BcDNA:GH05731 (GH05731p) in Drosophila melanogaster

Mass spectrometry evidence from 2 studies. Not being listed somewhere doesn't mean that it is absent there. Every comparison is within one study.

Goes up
• POLγ exonuclease-deficient mtDNA mutator vs tamas wild-type control — whole third instar Drosophila melanogaster larvae — quantified only in mutator (n=4)

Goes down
• heterozygous atg2 mutation vs mtDNA mutator alone — whole third instar Drosophila melanogaster larvae — 2.2-fold (n=4)
• Lsp2 knockdown vs control — Drosophila melanogaster prepupae — 2.1-fold (n=6)